**Tbrg1 (Transforming growth factor beta regulator 1), Mus musculus**

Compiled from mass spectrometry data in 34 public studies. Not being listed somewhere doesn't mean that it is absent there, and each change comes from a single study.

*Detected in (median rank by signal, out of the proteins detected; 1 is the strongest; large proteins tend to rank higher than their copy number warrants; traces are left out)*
  bone marrow inflammatory monocytes; #1400 of 6700 (1 study)
  intestinal crypts; #2400 of 4100 (1 study)
  embryonic stem cells; #2900 of 5400 (6 studies, 500 to 3400)
  spinal cord stem cell cultures; #3500 of 7700 (1 study)
  CD4+ T cells; #3900 of 7100 (1 study)
  activated CD4+ T cells; #3300 of 4800 (1 study)
  CGR8 cells; #3700 of 6000 (1 study)
  pluripotent stem cells; #4100 of 7000 (1 study)
  CD8+ T cells; #4400 of 7700 (3 studies, 3000 to 4800)
  IMG microglial cells; #4400 of 7300 (1 study)
  Th2 cells; #4600 of 7200 (1 study)
  ovary; #5000 of 7900 (1 study)
  T cells; #4800 of 7400 (1 study)
  microglia; #4800 of 7000 (1 study)
  lymph node T cells; #4800 of 7000 (1 study)

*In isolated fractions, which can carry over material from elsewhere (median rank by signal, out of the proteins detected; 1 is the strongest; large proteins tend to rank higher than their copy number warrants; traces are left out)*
  embryonic stem cells, chromatin; #2300 of 7900 (1 study)

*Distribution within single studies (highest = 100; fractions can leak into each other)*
  blastocyst 100, morula 45, 8-cell embryo 39, 4-cell embryo 15, down to late 2-cell embryo 7

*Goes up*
  8-cell embryo vs 4-cell embryo — mouse oocytes and preimplantation embryos — 2.6× (n=3)
  activated vs naive — primary B cells from mouse lymph nodes — 1.5× (n=3)
  anti-CD40 (40 h) vs naive — B cells purified from lymph nodes of adult C57BL/6 mice — 1.7× (n=3)
  anti-IgM (40 h) vs naive — B cells purified from lymph nodes of adult C57BL/6 mice — 1.7× (n=3)
  anti-IgM + anti-CD40 (40 h) vs naive — B cells purified from lymph nodes of adult C57BL/6 mice — 1.7× (n=3)
  Usp30 knockout vs wild type, both restimulated with anti-CD3 for 4.5 h plus cycloheximide — in vitro activated cytotoxic T lymphocytes from mouse, maintained in IL-2 — 1.6× (n=4)
  day 3 vs day 0 of reprogramming, CYLD-deficient — mouse embryonic fibroblasts and early iPSC colonies during reprogramming with Yamanaka factors — 1.5× (n=3)
  LPS (24 h) vs untreated, in wild type cells — immortalized adult-derived mouse microglial (IMG) cells — 1.6× (n=3)
  LPS (24 h) vs untreated, in Kdm5b knockout cells — immortalized adult-derived mouse microglial (IMG) cells — 1.6× (n=3)
  cerulein-induced acute pancreatitis vs sham — pancreas of mice — 1.7× (n=6)

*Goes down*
  Myc knockout vs control — splenic follicular B cells from mice, sorted and activated in culture with anti-IgM and IL-4 for 24 h — 2.4× (n=3)
  FOXK1 overexpression vs empty vector, both activated with CD3/CD28 for 48 h — primary CD4+ T cells from mice transduced with a Foxk1 vector vs primary CD4+ T cells from mice transduced with an empty vector — 1.9× (n=4)
  200 nM halofuginone (5 h) vs untreated, in eIF2α S/S cells — mouse embryonic fibroblasts with wild-type eIF2α (S/S) — 1.3× (n=2)
  200 nM halofuginone (5 h) vs untreated, in eIF2α A/A cells — mouse embryonic fibroblasts with non-phosphorylatable eIF2α (S51A, A/A) — 1.5× (n=2)
  450 mOsm/l medium vs 350 mOsm/l control, both at 37 °C — quiescent primary lung fibroblasts from mice, grown to confluence in culture — 1.4× (n=2)
  32 °C vs 37 °C, both in 350 mOsm/l medium — quiescent primary lung fibroblasts from mice, grown to confluence in culture — 1.4× (n=2)

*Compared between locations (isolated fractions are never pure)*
  nucleus vs whole cell input — mouse neural stem cells — 1.9× higher (n=4)
  nucleus vs cytosol — mouse neural stem cells — 1.8× higher (n=4)

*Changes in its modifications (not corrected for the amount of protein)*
  S395 phosphorylation (Q3UB74): ruxolitinib and EPO vs EPO alone, wild-type JAK2 — mouse Ba/F3 pro-B cells expressing JAK2 — 1.6× lower (n=4)
  S405 phosphorylation (Q3UB74): EPO vs untreated, wild-type JAK2 — mouse Ba/F3 pro-B cells expressing JAK2 — 2.2× higher (n=4)
  S405 phosphorylation (Q3UB74): ruxolitinib and EPO vs EPO alone, wild-type JAK2 — mouse Ba/F3 pro-B cells expressing JAK2 — 3.2× lower (n=4)